## Candida albicans HIS5, Imidazole acetol-phosphate transaminase

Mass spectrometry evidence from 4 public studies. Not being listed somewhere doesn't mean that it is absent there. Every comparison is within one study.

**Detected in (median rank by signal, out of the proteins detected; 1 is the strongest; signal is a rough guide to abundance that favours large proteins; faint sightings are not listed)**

- cultured cells | rank 1300 of 3600 (3 studies, 1000 to 1400)
- bone marrow-derived macrophages (Mus musculus with Candida albicans) | rank 4100 of 9300 (1 study)

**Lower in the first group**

- Candida albicans SC5314 cells; Spider medium vs YNB minimal medium: 2.5x (n=4)